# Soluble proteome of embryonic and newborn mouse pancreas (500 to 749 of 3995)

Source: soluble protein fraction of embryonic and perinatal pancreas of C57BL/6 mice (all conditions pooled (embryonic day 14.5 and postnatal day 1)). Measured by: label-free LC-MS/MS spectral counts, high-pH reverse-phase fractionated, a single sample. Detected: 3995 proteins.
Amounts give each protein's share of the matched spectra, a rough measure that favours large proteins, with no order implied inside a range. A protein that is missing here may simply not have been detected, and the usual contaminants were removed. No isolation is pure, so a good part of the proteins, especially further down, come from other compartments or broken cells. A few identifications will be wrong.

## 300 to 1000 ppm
Alanine--tRNA ligase, cytoplasmic (Aars1); ATP-binding cassette sub-family E member 1 (Abce1); 3-ketoacyl-CoA thiolase A, peroxisomal (Acaa1a); Cytoplasmic aconitate hydratase (Aco1); Medium-chain acyl-CoA ligase ACSF2, mitochondrial (Acsf2); Actin-related protein 2 (Actr2); Activity-dependent neuroprotector homeobox protein (Adnp); Apoptosis-inducing factor 1, mitochondrial (Aifm1); Aminoacyl tRNA synthase complex-interacting multifunctional protein 1 (Aimp1); Aldo-keto reductase family 1 member A1 (Akr1a1); Alpha-aminoadipic semialdehyde dehydrogenase (Aldh7a1); THO complex subunit 4 (Alyref); Rho GDP-dissociation inhibitor 1 (Arhgdia); Asparagine synthetase [glutamine-hydrolyzing] (Asns); Aspartyl/asparaginyl beta-hydroxylase (Asph); Atlastin-3 (Atl3); Plasma membrane calcium-transporting ATPase 1 (Atp2b1); ATP synthase gamma chain (Atp5c1); ATP synthase peripheral stalk subunit OSCP, mitochondrial (Atp5po); Ataxin-10 (Atxn10); Brain acid soluble protein 1 (Basp1); Tyrosine-protein kinase BAZ1B (Baz1b); Bleomycin hydrolase (Blmh); Complement C3 (C3); Caprin-1 (Caprin1); Caveolae-associated protein 1 (Cavin1); Hsp90 co-chaperone Cdc37 (Cdc37); Cell division control protein 42 homolog (Cdc42); Cell division cycle 5-like protein (Cdc5l); Cadherin-1 (Cdh1).
Cyclin-dependent kinase 1 (Cdk1); Clathrin interactor 1 (Clint1); Clusterin (Clu); Collagen alpha-1(XVIII) chain (Col18a1); Coatomer subunit beta' (Copb2); Mast cell carboxypeptidase A (Cpa3); Carboxypeptidase E (Cpe); Carnitine O-palmitoyltransferase 2, mitochondrial (Cpt2); Cullin-7 (Cul7); CUB and zona pellucida-like domain-containing protein 1 (Cuzd1); Cytochrome b-5, isoform CRA_a (Cyb5); Cytoplasmic FMR1-interacting protein 1 (Cyfip1); Lipoamide acyltransferase component of branched-chain alpha-keto acid dehydrogenase complex, mitochondrial (Dbt); Dynactin subunit 2 (Dctn2); Dolichyl-diphosphooligosaccharide--protein glycosyltransferase 48 kDa subunit (Ddost); Nucleolar RNA helicase 2 (Ddx21); Desmin (Des); DnaJ homolog subfamily A member 1 (Dnaja1); DnaJ homolog subfamily B member 11 (Dnajb11); DnaJ heat shock protein family (Hsp40) member C13 (Dnajc13); DnaJ homolog subfamily C member 3 (Dnajc3); Dynamin-1-like protein (Dnm1l); Dihydropyrimidinase-related protein 3 (Dpysl3); Cytoplasmic dynein 1 intermediate chain 2 (Dync1i2); Proteasome adapter and scaffold protein ECM29 (Ecpas); Enhancer of mRNA decapping 4, isoform CRA_b (Edc4); EF-hand domain-containing protein D2 (Efhd2); Eukaryotic translation initiation factor 3 subunit H (Eif3h); Eukaryotic translation initiation factor 3 subunit J-A (Eif3j1); Eukaryotic translation initiation factor 3 subunit M (Eif3m).
Eukaryotic translation initiation factor 5 (Eif5); ELAV-like protein 1 (Elavl1); Elongator complex protein 1 (Elp1); EMILIN-1 (Emilin1); Band 4.1-like protein 2 (Epb41l2); Epithelial cell adhesion molecule (Epcam); Epiplakin (Eppk1); Epidermal growth factor receptor substrate 15-like 1 (Eps15l1); Erlin-2 (Erlin2); Endoplasmic reticulum resident protein 44 (Erp44); Ezrin (Ezr); Constitutive coactivator of PPAR-gamma-like protein 1 (FAM120A); FERM, ARHGEF and pleckstrin domain-containing protein 1 (Farp1); Phenylalanine--tRNA ligase alpha subunit (Farsa); Fibrinogen beta chain (Fgb); Peptidyl-prolyl cis-trans isomerase FKBP3 (Fkbp3); Fascin (Fscn1); Far upstream element (FUSE) binding protein 3 (Fubp3); RNA-binding protein FUS (Fus); RNA-binding protein FXR1 (Fxr1); Glycine--tRNA ligase (Gars1); Trifunctional purine biosynthetic protein adenosine-3 (Gart); 2-amino-3-ketobutyrate coenzyme A ligase, mitochondrial (Gcat); Glutaredoxin-3 (Glrx3); Ribosomal protein L15 (Gm10020); GMP synthase [glutamine-hydrolyzing] (Gmps); Glycerol-3-phosphate dehydrogenase, mitochondrial (Gpd2); Gelsolin (Gsn); Glutathione reductase, mitochondrial (Gsr); Glutathione S-transferase Mu 2 (Gstm2).
Glutathione S-transferase P 1 (Gstp1); Histone H1.0 (H1-0); Histone H1.1 (H1-1); Hemoglobin subunit beta-H1 (Hbb-bh1); Host cell factor 1 (Hcfc1); Hepatoma-derived growth factor (Hdgf); Heterogeneous nuclear ribonucleoprotein L-like (Hnrnpll); Heterogeneous nuclear ribonucleoprotein D-like (Hnrpdl); Heterochromatin protein 1-binding protein 3 (Hp1bp3); Peroxisomal multifunctional enzyme type 2 (Hsd17b4); Heat shock protein 105 kDa (Hsph1); E3 ubiquitin-protein ligase HUWE1 (Huwe1); Isocitrate dehydrogenase [NAD] subunit alpha, mitochondrial (Idh3a); Isocitrate dehydrogenase 3 (NAD+) beta (Idh3b); Inosine-5'-monophosphate dehydrogenase 2 (Impdh2); Importin-9 (Ipo9); Integrin beta-1 (Itgb1); Inositol 1,4,5-trisphosphate-gated calcium channel ITPR3 (Itpr3); BTB/POZ domain-containing protein KCTD12 (Kctd12); Keratin, type I cytoskeletal 19 (Krt19); Keratin, type II cytoskeletal 7 (Krt7); Lamin-B2 (Lmnb2); Leucine-rich repeat-containing protein 47 (Lrrc47); Leukotriene A-4 hydrolase (Lta4h); Alpha-mannosidase 2 (Man2a1); Microtubule-associated protein 1B (Map1b); Microtubule-associated protein 4 (Map4); Mitogen-activated protein kinase 1 (Mapk1); Methionine--tRNA ligase, cytoplasmic (Mars); Methylcrotonoyl-CoA carboxylase beta chain, mitochondrial (Mccc2).
Malate dehydrogenase, cytoplasmic (Mdh1); Protein Mdn1 (Mdn1); Macrophage migration inhibitory factor (Mif); Afadin (Mllt4); Metastasis-associated protein MTA1 (Mta1); Mitochondrial carrier homolog 2 (Mtch2); Cytochrome c oxidase subunit 2 (Mtco2); Monofunctional C1-tetrahydrofolate synthase, mitochondrial (Mthfd1l); Myosin, light chain 12A, regulatory, non-sarcomeric (Myl12a); Unconventional myosin-Ib (Myo1b); N-alpha-acetyltransferase 15, NatA auxiliary subunit (Naa15); Nascent polypeptide-associated complex subunit alpha, muscle-specific form (Naca); Alpha-soluble NSF attachment protein (Napa); Protein Ncapg (Ncapg); NADH dehydrogenase [ubiquinone] 1 alpha subcomplex subunit 9, mitochondrial (Ndufa9); NADH dehydrogenase [ubiquinone] iron-sulfur protein 2, mitochondrial (Ndufs2); Neurofilament medium polypeptide (Nefm); Nestin (Nes); Nidogen-2 (Nid2); Nucleobindin-2 (Nucb2); Nuclear migration protein nudC (Nudc); Nuclear pore complex protein Nup107 (Nup107); MCG21756, isoform CRA_b (Nup205); Ornithine aminotransferase, mitochondrial (Oat); Dynamin-like GTPase OPA1, mitochondrial (Opa1); Succinyl-CoA:3-ketoacid coenzyme A transferase 1, mitochondrial (Oxct1); Poly(A) binding protein, cytoplasmic 4 (Pabpc4); Platelet-activating factor acetylhydrolase IB subunit beta (Pafah1b1); Poly(rC)-binding protein 2 (Pcbp2); Phosphoenolpyruvate carboxykinase [GTP], mitochondrial (Pck2).
Proliferating cell nuclear antigen (Pcna); Prenylcysteine oxidase 1 (Pcyox1); Protein RRP5 homolog (Pdcd11); Pyruvate dehydrogenase E1 component subunit beta, mitochondrial (Pdhb); Sister chromatid cohesion protein PDS5 homolog A (Pds5a); Phosphatidylethanolamine-binding protein 1 (Pebp1); Phosphoribosylformylglycinamidine synthase (Pfas); ATP-dependent 6-phosphofructokinase, liver type (Pfkl); 6-phosphogluconate dehydrogenase, decarboxylating (Pgd); Phosphoglucomutase-1 (Pgm1); DNA-directed RNA polymerase II subunit RPB1 (Polr2a); Serine/threonine-protein phosphatase PP1-alpha catalytic subunit (Ppp1ca); Prolyl endopeptidase (Prep); Pre-mRNA-processing factor 6 (Prpf6); Proteasome subunit alpha type-2 (Psma2); Proteasome subunit alpha type-4 (Psma4); Proteasome subunit beta type-3 (Psmb3); Proteasome subunit beta type-6 (Psmb6); 26S proteasome regulatory subunit 4 (Psmc1); Proteasome activator complex subunit 1 (Psme1); Glutamine--tRNA ligase (Qars1); Ras-related protein Rab-2A (Rab2a); Double-strand-break repair protein rad21 homolog (Rad21); GTP-binding nuclear protein Ran (Ran); Arginine--tRNA ligase, cytoplasmic (Rars1); Histone-binding protein RBBP7 (Rbbp7); RNA-binding protein 25 (Rbm25); RNA-binding protein 8A (Rbm8a); RNA binding motif protein, X chromosome, isoform CRA_b (Rbmx); Reticulocalbin-1 (Rcn1).
Reticulocalbin-2 (Rcn2); Large ribosomal subunit protein eL13 (Rpl13); Large ribosomal subunit protein eL19 (Rpl19); Large ribosomal subunit protein eL22 (Rpl22); Ribosomal protein eL22-like 1 (Rpl22l1); 60S ribosomal protein L24 (Rpl24); 60S ribosomal protein L26 (Rpl26); Large ribosomal subunit protein eL27 (Rpl27); Large ribosomal subunit protein eL31 (Rpl31); Large ribosomal subunit protein uL2 (Rpl8); Small ribosomal subunit protein uS17 (Rps11); Small ribosomal subunit protein uS15 (Rps13); Small ribosomal subunit protein eS21 (Rps21); Small ribosomal subunit protein eS25 (Rps25); 40S ribosomal protein S5 (Rps5); Ribosomal protein S6 kinase alpha-3 (Rps6ka3); RuvB-like 1 (Ruvbl1); Phosphatidylinositol-3-phosphatase SAC1 (Sacm1l); SUMO-activating enzyme subunit 1 (Sae1); Sec1 family domain-containing protein 1 (Scfd1); Protein transport protein Sec61 subunit alpha isoform 1 (Sec61a1); Septin-11 (Septin11); Septin-9 (Septin9); Splicing factor 1 (Sf1); Paired amphipathic helix protein Sin3a (Sin3a); SWI/SNF complex subunit SMARCC2 (Smarcc2); SWI/SNF-related matrix-associated actin-dependent regulator of chromatin subfamily D member 2 (Smarcd2); SWI/SNF-related matrix-associated actin-dependent regulator of chromatin subfamily E member 1 (Smarce1); Structural maintenance of chromosomes protein 4 (Smc4); Structural maintenance of chromosomes flexible hinge domain-containing protein 1 (Smchd1).
Small nuclear ribonucleoprotein-associated protein B (Snrpb); Small nuclear ribonucleoprotein Sm D2 (Snrpd2); Small nuclear ribonucleoprotein Sm D3 (Snrpd3); Protein Sptbn2 (Sptbn2); Serine/arginine repetitive matrix protein 2 (Srrm2); Serine/arginine-rich splicing factor 5 (Srsf5); Serine/arginine-rich splicing factor 7 (Srsf7); Lupus La protein homolog (Ssb); Translocon-associated protein subunit alpha (Ssr1); FACT complex subunit SSRP1 (Ssrp1); Stomatin-like protein 2, mitochondrial (Stoml2); Succinate--CoA ligase [ADP-forming] subunit beta, mitochondrial (Sucla2); Succinate--CoA ligase [GDP-forming] subunit beta, mitochondrial (Suclg2); Transcription elongation factor SPT5 (Supt5h); Transgelin-2 (Tagln2); MCG16669, isoform CRA_f (Tardbp); Threonine--tRNA ligase 1, cytoplasmic (Tars1); Tight junction protein 1 (Tjp1); Transmembrane emp24 domain-containing protein 2 (Tmed2); DNA topoisomerase 2-beta (Top2b); Tripeptidyl-peptidase 2 (Tpp2); Splicing factor U2AF 65 kDa subunit (U2af2); E3 ubiquitin-protein ligase UBR4 (Ubr4); Uridine 5'-monophosphate synthase (Umps); Ubiquitin carboxyl-terminal hydrolase 47 (Usp47); Ubiquitin carboxyl-terminal hydrolase 5 (Usp5); Ubiquitin carboxyl-terminal hydrolase 7 (Usp7); Small subunit processome component 20 homolog (Utp20); Voltage-dependent anion-selective channel protein 3 (Vdac3); Exportin-5 (Xpo5).
14-3-3 protein eta (Ywhah).

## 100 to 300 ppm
V-type proton ATPase catalytic subunit A (Atp6v1a); Coatomer subunit epsilon (Cope); Chondroitin sulfate proteoglycan 4 (Cspg4); Dedicator of cytokinesis protein 7 (Dock7); Mannosyl-oligosaccharide glucosidase (Mogs); Perilipin-3 (Plin3); Ribonucleoside-diphosphate reductase large subunit (Rrm1); SUMO-activating enzyme subunit 2 (Uba2); Pre-mRNA-splicing factor SYF1 (Xab2).